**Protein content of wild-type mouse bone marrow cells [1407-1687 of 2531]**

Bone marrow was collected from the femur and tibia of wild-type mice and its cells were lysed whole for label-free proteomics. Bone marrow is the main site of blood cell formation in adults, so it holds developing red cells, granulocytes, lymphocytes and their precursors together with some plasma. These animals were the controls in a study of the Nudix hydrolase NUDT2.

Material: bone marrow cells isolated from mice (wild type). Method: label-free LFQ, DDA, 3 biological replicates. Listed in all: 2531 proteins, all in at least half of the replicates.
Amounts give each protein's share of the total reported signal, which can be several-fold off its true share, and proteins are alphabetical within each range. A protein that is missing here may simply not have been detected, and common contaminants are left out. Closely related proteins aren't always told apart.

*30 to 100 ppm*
- Acad9, Complex I assembly factor ACAD9, mitochondrial [Q8JZN5]
- Aco1, Cytoplasmic aconitate hydratase [P28271]
- Acot7, Cytosolic acyl coenzyme A thioester hydrolase [Q91V12]
- Acsl4, Long-chain-fatty-acid--CoA ligase 4 [Q9QUJ7]
- Actn2, Alpha-actinin-2 [Q9JI91]
- Acyp1, Acylphosphatase-1 [P56376]
- Ahcyl1, S-adenosylhomocysteine hydrolase-like protein 1 [Q80SW1]
- Aip, AH receptor-interacting protein [O08915]
- Aldh4a1, Delta-1-pyrroline-5-carboxylate dehydrogenase, mitochondrial [Q8CHT0]
- Aldh6a1, Methylmalonate-semialdehyde/malonate-semialdehyde dehydrogenase [acylating], mitochondrial [Q9EQ20]
- Ankfy1, Rabankyrin-5 [Q810B6]
- Ap1m1, AP-1 complex subunit mu-1 [P35585]
- Apaf1, Apoptotic protease-activating factor 1 [O88879]
- Apip, Methylthioribulose-1-phosphate dehydratase [Q9WVQ5]
- Apoc1, Apolipoprotein C-I [P34928]
- Apoe, Apolipoprotein E [P08226]
- Apoo, MICOS complex subunit Mic26 [Q9DCZ4]
- Apool, MICOS complex subunit Mic27 [Q78IK4]
- Arf6, ADP-ribosylation factor 6 [P62331]
- Arfgap2, ADP-ribosylation factor GTPase-activating protein 2 [Q99K28]
- Arhgap25, Rho GTPase-activating protein 25 [Q8BYW1]
- Arhgap4, Rho GTPase activating protein 4 [B1AUX5]
- Arhgef2, Rho guanine nucleotide exchange factor 2 [Q60875]
- Arid1a, AT-rich interactive domain-containing protein 1A [A2BH40]
- Arl8a, ADP-ribosylation factor-like protein 8A [Q8VEH3]
- Asap1, Arf-GAP with SH3 domain, ANK repeat and PH domain-containing protein 1 [Q9QWY8]
- Atad3a, ATPase family AAA domain-containing protein 3A [Q925I1]
- Atp6v1c1, V-type proton ATPase subunit C 1 [Q9Z1G3]
- Atp6v1f, V-type proton ATPase subunit F [Q9D1K2]
- Atp6v1h, V-type proton ATPase subunit H [Q8BVE3]
- Atxn10, Ataxin-10 [P28658]
- Atxn2l, Ataxin-2-like protein [Q7TQH0]
- Bag1, BAG family molecular chaperone regulator 1 [Q60739]
- Bag6, Large proline-rich protein BAG6 [Q9Z1R2]
- Bcas2, Pre-mRNA-splicing factor SPF27 [Q9D287]
- Bclaf1, Bcl-2-associated transcription factor 1 [Q8K019]
- Bud31, Protein BUD31 homolog [Q6PGH1]
- Cab39, Calcium-binding protein 39 [Q06138]
- Casp8, Caspase-8 [O89110]
- Ccar1, Cell division cycle and apoptosis regulator protein 1 [Q8CH18]
- Cd163, Scavenger receptor cysteine-rich type 1 protein M130 [Q2VLH6]
- Cd180, CD180 antigen [Q62192]
- Cd36, Platelet glycoprotein 4 [Q08857]
- Cd82, CD82 antigen [P40237]
- Cdc40, Pre-mRNA-processing factor 17 [Q9DC48]
- Cdc5l, Cell division cycle 5-like protein [Q6A068]
- Cdca8, Borealin [Q8BHX3]
- Cebpe, CCAAT/enhancer-binding protein epsilon [Q6PZD9]
- Celf1, CUGBP Elav-like family member 1 [P28659]
- Cenpv, Centromere protein V [Q9CXS4]
- Cfdp1, Craniofacial development protein 1 [O88271]
- Chchd2, Coiled-coil-helix-coiled-coil-helix domain-containing protein 2 [Q9D1L0]
- Chordc1, Cysteine and histidine-rich domain-containing protein 1 [Q9D1P4]
- Cisd2, CDGSH iron-sulfur domain-containing protein 2 [Q9CQB5]
- Cnbp, CCHC-type zinc finger nucleic acid binding protein [P53996]
- Cnot1, CCR4-NOT transcription complex subunit 1 [Q6ZQ08]
- Copg2, Coatomer subunit gamma-2 [Q9QXK3]
- Copz1, Coatomer subunit zeta-1 [P61924]
- Cox7c, Cytochrome c oxidase subunit 7C, mitochondrial [P17665]
- Cpsf2, Cleavage and polyadenylation specificity factor subunit 2 [O35218]
- Cpsf6, Cleavage and polyadenylation specificity factor subunit 6 [Q6NVF9]
- Cpt1a, Carnitine O-palmitoyltransferase 1, liver isoform [P97742]
- Creld2, Protein disulfide isomerase Creld2 [Q9CYA0]
- Crlf3, Cytokine receptor-like factor 3 [Q9Z2L7]
- Cst3, Cystatin-C [P21460]
- Dck, Deoxycytidine kinase [P43346]
- Ddi2, Protein DDI1 homolog 2 [A2ADY9]
- Ddx18, ATP-dependent RNA helicase DDX18 [Q8K363]
- Dhfr, Dihydrofolate reductase [P00375]
- Dhrs1, Dehydrogenase/reductase SDR family member 1 [Q99L04]
- Diaph1, Protein diaphanous homolog 1 [O08808]
- Dnajb11, DnaJ homolog subfamily B member 11 [Q99KV1]
- Dnase2, Deoxyribonuclease-2-alpha [P56542]
- Dock11, Dedicator of cytokinesis protein 11 [A2AF47]
- Dpy30, Protein dpy-30 homolog [Q99LT0]
- Drap1, Dr1-associated corepressor [Q9D6N5]
- Drg1, Developmentally-regulated GTP-binding protein 1 [P32233]
- Dync1i2, Cytoplasmic dynein 1 intermediate chain 2 [O88487]
- Ecpas, Proteasome adapter and scaffold protein ECM29 [Q6PDI5]
- Eif4g2, Eukaryotic translation initiation factor 4 gamma 2 [F7CBP1]
- Emb, Embigin [P21995]
- Eml2, Echinoderm microtubule-associated protein-like 2 [Q7TNG5]
- Epb41l2, Band 4.1-like protein 2 [O70318]
- Ephx1, Epoxide hydrolase 1 [Q9D379]
- Esyt2, Extended synaptotagmin-2 [Q3TZZ7]
- Fgr, Tyrosine-protein kinase Fgr [P14234]
- Fkbp3, Peptidyl-prolyl cis-trans isomerase FKBP3 [Q62446]
- Fkbp5, Peptidyl-prolyl cis-trans isomerase FKBP5 [Q64378]
- Flot1, Flotillin-1 [O08917]
- Flot2, Flotillin-2 [Q60634]
- Fmo5, Flavin-containing monooxygenase 5 [P97872]
- Fn3krp, Ketosamine-3-kinase [Q8K274]
- Fxr1, RNA-binding protein FXR1 [Q61584]
- Gabarapl2, Gamma-aminobutyric acid receptor-associated protein-like 2 [P60521]
- Gapvd1, GTPase-activating protein and VPS9 domain-containing protein 1 [Q6PAR5]
- Gar1, H/ACA ribonucleoprotein complex subunit 1 [Q9CY66]
- Gatm, Glycine amidinotransferase, mitochondrial [Q9D964]
- Gbp7, Guanylate-binding protein 7 [Q91Z40]
- Gclc, Glutamate--cysteine ligase catalytic subunit [P97494]
- Gimap4, GTPase IMAP family member 4 [Q99JY3]
- Git2, GIT ArfGAP 2 [E9PVA6]
- Glg1, Golgi apparatus protein 1 [Q61543]
- Glipr2, Golgi-associated plant pathogenesis-related protein 1 [Q9CYL5]
- Gmppb, Mannose-1-phosphate guanylyltransferase catalytic subunit beta [Q8BTZ7]
- Golim4, Golgi integral membrane protein 4 [Q8BXA1]
- Gp1ba, Platelet glycoprotein Ib alpha chain [O35930]
- Gpsm3, G-protein-signaling modulator 3 [Q3U1Z5]
- Grhpr, Glyoxylate reductase/hydroxypyruvate reductase [Q91Z53]
- Hck, Tyrosine-protein kinase HCK [P08103]
- Hectd1, E3 ubiquitin-protein ligase HECTD1 [Q69ZR2]
- Hmgn5, High mobility group nucleosome-binding domain-containing protein 5 [Q9JL35]
- Hmox2, Heme oxygenase 2 [O70252]
- Hpx, Hemopexin [Q91X72]
- Iars2, Isoleucine--tRNA ligase, mitochondrial [Q8BIJ6]
- Ide, Insulin-degrading enzyme [Q9JHR7]
- Ifi30, Gamma-interferon-inducible lysosomal thiol reductase [Q9ESY9]
- Ifrd2, Interferon-related developmental regulator 2 [Q9D8U0]
- Iqgap2, Ras GTPase-activating-like protein IQGAP2 [Q3UQ44]
- Irf2bp2, Interferon regulatory factor 2-binding protein 2 [E9Q1P8]
- Irgm1, Immunity-related GTPase family M protein 1 [Q60766]
- Ist1, IST1 homolog [Q9CX00]
- Itpa, Inosine triphosphate pyrophosphatase [Q9D892]
- Kif11, Kinesin-like protein KIF11 [Q6P9P6]
- Kifc1, Kinesin-like protein KIFC1 [Q9QWT9]
- Kpna1, Importin subunit alpha-5 [Q60960]
- Lamtor1, Ragulator complex protein LAMTOR1 [Q9CQ22]
- Ldb3, LIM domain-binding protein 3 [Q9JKS4]
- Letm1, Mitochondrial proton/calcium exchanger protein [Q9Z2I0]
- Lnpep, Leucyl-cystinyl aminopeptidase [Q8C129]
- Lrrfip1, Leucine-rich repeat flightless-interacting protein 1 [Q3UZ39]
- Lsm7, U6 snRNA-associated Sm-like protein LSm7 [Q9CQQ8]
- Luc7l3, Luc7-like protein 3 [Q5SUF2]
- Mapk3, Mitogen-activated protein kinase 3 [Q63844]
- Mapkapk3, MAP kinase-activated protein kinase 3 [Q3UMW7]
- Mat2b, Methionine adenosyltransferase 2 subunit beta [Q99LB6]
- Mbd2, Methyl-CpG-binding domain protein 2 [Q9Z2E1]
- Mcemp1, Mast cell-expressed membrane protein 1 [Q9D8U6]
- Mcu, Calcium uniporter protein, mitochondrial [Q3UMR5]
- Mical1, [F-actin]-monooxygenase MICAL1 [Q8VDP3]
- Mpeg1, Macrophage-expressed gene 1 protein [A1L314]
- Mpst, 3-mercaptopyruvate sulfurtransferase [Q99J99]
- Mri1, Methylthioribose-1-phosphate isomerase [Q9CQT1]
- Mtrex, Exosome RNA helicase MTR4 [Q9CZU3]
- Mug1/Mug2, Murinoglobulin-1 [P28665]
- Mydgf, Myeloid-derived growth factor [Q9CPT4]
- Myo1c, Unconventional myosin-Ic [Q9WTI7]
- Nckap1l, Nck-associated protein 1-like [Q8K1X4]
- Ndufa13, NADH dehydrogenase [ubiquinone] 1 alpha subcomplex subunit 13 [Q9ERS2]
- Ndufa7, NADH dehydrogenase [ubiquinone] 1 alpha subcomplex subunit 7 [Q9Z1P6]
- Ndufb11, NADH dehydrogenase [ubiquinone] 1 beta subcomplex subunit 11, mitochondrial [O09111]
- Ndufv3, NADH:ubiquinone oxidoreductase core subunit V3 [Q3U422]
- Neb, Nebulin [A0A571BF46]
- Nedd4, E3 ubiquitin-protein ligase NEDD4 [P46935]
- Nipsnap3b, Protein NipSnap homolog 3B [Q9CQE1]
- Nit2, Omega-amidase NIT2 [Q9JHW2]
- Nln, Neurolysin, mitochondrial [Q91YP2]
- Nmt1, Glycylpeptide N-tetradecanoyltransferase 1 [O70310]
- Nomo1, BOS complex subunit NOMO1 [Q6GQT9]
- Nploc4, Nuclear protein localization protein 4 homolog [P60670]
- Nptn, Neuroplastin [P97300]
- Nrdc, Nardilysin [Q8BHG1]
- Nup98, Nuclear pore complex protein Nup98-Nup96 [Q6PFD9]
- Osbp, Oxysterol-binding protein 1 [Q3B7Z2]
- Osbpl8, Oxysterol-binding protein-related protein 8 [B9EJ86]
- Pafah1b3, Platelet-activating factor acetylhydrolase IB subunit alpha1 [Q61205]
- Pccb, Propionyl-CoA carboxylase beta chain, mitochondrial [Q99MN9]
- Pds5a, Sister chromatid cohesion protein PDS5 homolog A [Q6A026]
- Pds5b, Sister chromatid cohesion protein PDS5 homolog B [Q4VA53]
- Pfdn1, Prefoldin subunit 1 [Q9CWM4]
- Pfdn5, Prefoldin subunit 5 [Q9WU28]
- Pfkl, ATP-dependent 6-phosphofructokinase, liver type [P12382]
- Pgm2, Phosphopentomutase [Q7TSV4]
- Pgrmc2, Membrane-associated progesterone receptor component 2 [Q80UU9]
- Phpt1, 14 kDa phosphohistidine phosphatase [Q9DAK9]
- Pip4k2a, Phosphatidylinositol 5-phosphate 4-kinase type-2 alpha [O70172]
- Pkn1, Serine/threonine-protein kinase N1 [P70268]
- Pla2g15, Lysosomal phospholipase A and acyltransferase [Q8VEB4]
- Plin3, Perilipin-3 [Q9DBG5]
- Pmm2, Phosphomannomutase 2 [Q9Z2M7]
- Pmpcb, Mitochondrial-processing peptidase subunit beta [Q9CXT8]
- Pnn, Pinin [O35691]
- Pnpo, Pyridoxine-5'-phosphate oxidase [Q91XF0]
- Polr2a, DNA-directed RNA polymerase II subunit RPB1 [P08775]
- Polr2e, DNA-directed RNA polymerases I, II, and III subunit RPABC1 [Q80UW8]
- Por, NADPH--cytochrome P450 reductase [P37040]
- Ppat, Amidophosphoribosyltransferase [Q8CIH9]
- Ppif, Peptidyl-prolyl cis-trans isomerase F, mitochondrial [Q99KR7]
- Ppil1, Peptidyl-prolyl cis-trans isomerase-like 1 [Q9D0W5]
- Ppp1r7, Protein phosphatase 1 regulatory subunit 7 [Q3UM45]
- Ppp2r5a, Serine/threonine-protein phosphatase 2A 56 kDa regulatory subunit alpha isoform [Q6PD03]
- Pram1, PML-RARA-regulated adapter molecule 1 [Q6BCL1]
- Prdx4, Peroxiredoxin-4 [O08807]
- Prim2, DNA primase large subunit [P33610]
- Prmt5, Protein arginine N-methyltransferase 5 [Q8CIG8]
- Prpf31, U4/U6 small nuclear ribonucleoprotein Prp31 [Q8CCF0]
- Prpf38a, Pre-mRNA-splicing factor 38A [Q4FK66]
- Prxl2a, Peroxiredoxin-like 2A [Q9CYH2]
- Psip1, PC4 and SFRS1-interacting protein [Q99JF8]
- Psmd8, 26S proteasome non-ATPase regulatory subunit 8 [Q9CX56]
- Pspc1, Paraspeckle component 1 [Q8R326]
- Ptgs1, Prostaglandin G/H synthase 1 [P22437]
- Ptpn11, Tyrosine-protein phosphatase non-receptor type 11 [P35235]
- Pygb, Glycogen phosphorylase, brain form [Q8CI94]
- Rab18, Ras-related protein Rab-18 [P35293]
- Rab3gap2, Rab3 GTPase-activating protein non-catalytic subunit [Q8BMG7]
- Rab44, Ras-related protein Rab-44 [Q8CB87]
- Rad21, Double-strand-break repair protein rad21 homolog [Q61550]
- Ranbp3, Ran-binding protein 3 [Q9CT10]
- Rasgrp2, RAS guanyl-releasing protein 2 [Q9QUG9]
- Rbm12, RNA-binding protein 12 [Q8R4X3]
- Rbm25, RNA-binding protein 25 [B2RY56]
- Rfc4, Replication factor C subunit 4 [Q99J62]
- Rnaseh2b, Ribonuclease H2 subunit B [Q80ZV0]
- Rnf213, E3 ubiquitin-protein ligase RNF213 [E9Q555]
- Rp2, Protein XRP2 [Q9EPK2]
- Rpl37, Large ribosomal subunit protein eL37 [Q9D823]
- Rrm2, Ribonucleoside-diphosphate reductase subunit M2 [P11157]
- Sae1, SUMO-activating enzyme subunit 1 [Q9R1T2]
- Sart3, Spliceosome associated factor 3, U4/U6 recycling protein [Q9JLI8]
- Sec14l2, SEC14-like protein 2 [Q99J08]
- Sec23a, Protein transport protein Sec23A [Q01405]
- Sec24c, SEC24 homolog C, COPII coat complex component [G3X972]
- Sec31a, Protein transport protein Sec31A [Q3UPL0]
- Sec62, Translocation protein SEC62 [Q8BU14]
- Septin5, Septin-5 [Q9Z2Q6]
- Sgta, Small glutamine-rich tetratricopeptide repeat-containing protein alpha [Q8BJU0]
- Sh3bp1, SH3 domain-binding protein 1 [P55194]
- Sh3kbp1, SH3 domain-containing kinase-binding protein 1 [Q8R550]
- Sin3a, Paired amphipathic helix protein Sin3a [Q60520]
- Skap2, Src kinase-associated phosphoprotein 2 [Q3UND0]
- Skp1, S-phase kinase-associated protein 1 [Q9WTX5]
- Slc16a1, Monocarboxylate transporter 1 [P53986]
- Slc1a5, Neutral amino acid transporter B(0) [P51912]
- Slc25a21, Mitochondrial 2-oxodicarboxylate carrier [Q8BZ09]
- Slc25a37, Mitoferrin-1 [Q920G8]
- Slc43a1, Large neutral amino acids transporter small subunit 3 [Q8BSM7]
- Slk, STE20-like serine/threonine-protein kinase [O54988]
- Smarcd2, SWI/SNF-related matrix-associated actin-dependent regulator of chromatin subfamily D member 2 [Q99JR8]
- Snap29, Synaptosomal-associated protein 29 [Q9ERB0]
- Snx27, Sorting nexin-27 [Q3UHD6]
- Sp110, Sp110 nuclear body protein [Q8BVK9]
- Spcs1, Signal peptidase complex subunit 1 [Q9D958]
- Spr, Sepiapterin reductase [Q64105]
- Ssr1, Translocon-associated protein subunit alpha [Q9CY50]
- Stag2, Cohesin subunit SA-2 [O35638]
- Stat3, Signal transducer and activator of transcription 3 [P42227]
- Stat5a, Signal transducer and activator of transcription 5A [P42230]
- Stxbp5, Syntaxin-binding protein 5 [Q8K400]
- Sumo1, Small ubiquitin-related modifier 1 [P63166]
- Taok3, Serine/threonine-protein kinase TAO3 [Q8BYC6]
- Tbl1xr1, F-box-like/WD repeat-containing protein TBL1XR1 [Q8BHJ5]
- Tcerg1, Transcription elongation regulator 1 [Q8CGF7]
- Thoc2, THO complex subunit 2 [B1AZI6]
- Thumpd1, THUMP domain-containing protein 1 [Q99J36]
- Timm44, Mitochondrial import inner membrane translocase subunit TIM44 [O35857]
- Timm9, Mitochondrial import inner membrane translocase subunit Tim9 [Q9WV98]
- Timp3, Metalloproteinase inhibitor 3 [P39876]
- Tk1, Thymidine kinase, cytosolic [P04184]
- Tma7, Translation machinery-associated protein 7 [Q8K003]
- Tomm70, Mitochondrial import receptor subunit TOM70 [Q9CZW5]
- Trappc3, Trafficking protein particle complex subunit 3 [O55013]
- Txnrd1, Thioredoxin reductase 1, cytoplasmic [Q9JMH6]
- Uap1l1, UDP-N-acetylhexosamine pyrophosphorylase-like protein 1 [Q3TW96]
- Ube2k, Ubiquitin-conjugating enzyme E2 K [P61087]
- Ube2v2, Ubiquitin-conjugating enzyme E2 variant 2 [Q9D2M8]
- Ubl4a, Ubiquitin-like protein 4A [P21126]
- Ubr4, E3 ubiquitin-protein ligase UBR4 [A2AN08]
- Ubxn1, UBX domain-containing protein 1 [Q922Y1]
- Uchl3/Uchl4, Ubiquitin carboxyl-terminal hydrolase isozyme L3 [Q9JKB1]
- Ugdh, UDP-glucose 6-dehydrogenase [O70475]
- Usp39, Ubiquitin carboxyl-terminal hydrolase 39 [Q3TIX9]
- Vapb, Vesicle-associated membrane protein-associated protein B [Q9QY76]
- Vbp1, Prefoldin subunit 3 [P61759]
- Vcam1, Vascular cell adhesion protein 1 [P29533]
- Vma22, Vacuolar ATPase assembly protein VMA22 [Q8VE99]
- Vps26a, Vacuolar protein sorting-associated protein 26A [P40336]
- Vwa5a, von Willebrand factor A domain-containing protein 5A [Q99KC8]
- Vwf, von Willebrand factor [Q8CIZ8]
- Wasf2, Actin-binding protein WASF2 [Q8BH43]
- Wbp2, WW domain-binding protein 2 [P97765]
- Wdr36, WD repeat domain 36 [Q3TA68]